== Small-molecule profile of the heart in young male C57BL/6N mice ==

Hearts were taken from perfused young male C57BL/6N mice, under 15 months old, in a cross-sectional study of aging across the lifespan. The tissue was extracted with an acetonitrile, isopropanol and water mix, chemically derivatized, and analysed by gas chromatography with time-of-flight mass spectrometry. This method covers small polar metabolites such as amino acids, sugars, organic acids and nucleosides, as well as free fatty acids and sterols.

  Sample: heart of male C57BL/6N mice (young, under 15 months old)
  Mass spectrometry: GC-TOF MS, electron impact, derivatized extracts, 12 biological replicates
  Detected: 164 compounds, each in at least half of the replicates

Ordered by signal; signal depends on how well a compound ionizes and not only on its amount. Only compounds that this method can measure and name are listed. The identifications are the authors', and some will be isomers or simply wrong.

  Taurine
  Pyroglutamic acid
  Creatinine
  Alanine
  Phosphate
  Cholesterol
  Stearic acid
  Lactic acid
  Glutamic acid
  Urea
  Citric acid
  Inosine
  Aspartic acid
  Glycerol
  myo-Inositol
  Palmitic acid
  Nicotinamide
  Hypoxanthine
  IMP
  Pyrophosphate
  Galactose
  Glycine
  Leucine
  Fumaric acid
  Valine
  Malic acid
  Linoleic acid
  Serine
  Glutamine
  Adenosine
  Arachidonic acid
  Threonine
  Tyrosine
  Pelargonic acid
  Oleic acid
  Isoleucine
  Ethanolamine
  MG 18:1
  Threonic acid
  AMP
  Phenylalanine
  2,5-Dihydroxypyrazine
  Uridine
  Glucose
  Xanthine
  Lauric acid
  Lysine
  Docosahexaenoic acid
  Methionine
  Adenine
  Gondoic acid
  Glucose 6-phosphate
  Glycerol 3-phosphate
  Squalene
  3-Hydroxybutyric acid
  Uracil
  Tryptophan
  Ribose
  Arachidic acid
  alpha-Tocopherol
  Heptadecanoic acid
  Phosphoethanolamine
  1,5-Anhydroglucitol
  Pantothenic acid
  Arabitol
  Fructose 6-phosphate
  Proline
  Xylitol
  Methionine sulfoxide
  Pentadecanoic acid
  Dodecanol
  Maltose
  Aminomalonic acid
  Hexose 6-phosphate
  Ornithine
  Asparagine
  Myristic acid
  beta-Sitosterol
  Ribulose 5-phosphate
  Nonadecanoic acid
  2-Hydroxyglutaric acid
  Cysteine
  Glucose 1-phosphate
  Mannitol
  Fructose
  Mannose
  MG 16:0
  N-Acetylaspartic acid
  N-Methylalanine
  Lyxose
  MG 18:0
  Cellobiose
  Citrulline
  Hexitol
  Uric acid
  Dehydroascorbic acid
  5'-Methylthioadenosine
  Glycolic acid
  Putrescine
  GABA
  Lactamide
  Capric acid
  Dihydrocholesterol
  Guanosine
  Oxalic acid
  Glyceric acid
  Parabanic acid
  2-Pyrrolidinone
  Adipic acid
  Sorbitol
  Succinic acid
  Xylonolactone
  Glutathione
  Erythrono-1,4-lactone
  UDP-N-acetylglucosamine
  Oxamic acid
  1-Hexadecanol
  CMP
  Octadecanol
  UDP-glucuronic acid
  Palmitoleic acid
  Xylulose
  Fucose
  Lignoceric acid
  Octanol
  Ribose 5-phosphate
  Fructose 1-phosphate
  Sophorose
  Chimyl alcohol
  Inositol 4-phosphate
  Lithocholic acid
  Thymine
  Thymidine
  Hydroxyproline
  Glycerol 3-galactoside
  5-Methoxytryptamine
  beta-Alanine
  Glycerol 2-phosphate
  Aconitic acid
  Pinitol
  Lactose
  Glutaric acid
  4-Hydroxybenzoic acid
  Allantoic acid
  3,6-Anhydrogalactose
  Hydroquinone
  Homoserine
  Salicylic acid
  Pyruvic acid
  3-Phosphoglyceric acid
  Hexuronic acid
  Pipecolic acid
  4-Hydroxyphenyllactic acid
  Erythronic acid
  Isogondoic acid
  N-Acetylgalactosamine
  Xanthosine
  Maltotriose
  Ribonic acid
  N-Acetylhexosamine
  Maleic acid
  Raffinose
  Galactose 6-phosphate
  Lactitol

Taurine is the most prominent signal, which fits its known high concentration in cardiac muscle, and creatinine, alanine, lactate and citric acid cycle intermediates such as citrate, malate and fumarate also rank high. Pyroglutamic acid can form partly from glutamine and glutamate during derivatization, so its high rank may overstate its level in the tissue.